AACS, Acetoacetyl-CoA synthetase, Sus scrofa

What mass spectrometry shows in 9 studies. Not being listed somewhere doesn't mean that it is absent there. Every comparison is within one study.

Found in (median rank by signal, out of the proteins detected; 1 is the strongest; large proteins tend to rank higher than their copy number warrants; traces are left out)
* stomach fundus | rank 450 of 2400 (1 study)
* pancreatic ductal organoids | rank 1600 of 8300 (1 study)
* cecum | rank 1100 of 3500 (1 study)
* liver | rank 1200 of 3700 (2 studies, 1100 to 1300)
* pancreas | rank 1800 of 6500 (2 studies, 1300 to 2300)
* stomach pylorus | rank 1400 of 3000 (1 study)
* breast | rank 1200 of 2200 (1 study)
* anterior pituitary cells | rank 2900 of 6400 (1 study)
* proximal colon | rank 2200 of 3500 (1 study)
* lung | rank 3500 of 6100 (1 study)

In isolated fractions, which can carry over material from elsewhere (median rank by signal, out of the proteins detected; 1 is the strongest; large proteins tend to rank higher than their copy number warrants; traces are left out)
* breast, decellularized extracellular matrix | rank 370 of 1300 (1 study)